# Tc00.1047053509001.40 – Calpain-like cysteine peptidase, putative in Trypanosoma cruzi [Q4CV42]

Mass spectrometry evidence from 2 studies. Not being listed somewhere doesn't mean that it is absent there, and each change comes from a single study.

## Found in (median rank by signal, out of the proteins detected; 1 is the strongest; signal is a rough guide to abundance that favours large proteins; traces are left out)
epimastigotes  no. 86 of 7500 (1 study)
amastigotes  no. 130 of 4700 (1 study)
trypomastigotes  no. 170 of 3400 (1 study)
cultured cells  no. 270 of 1900 (1 study)
cultured cells  no. 340 of 1900 (1 study)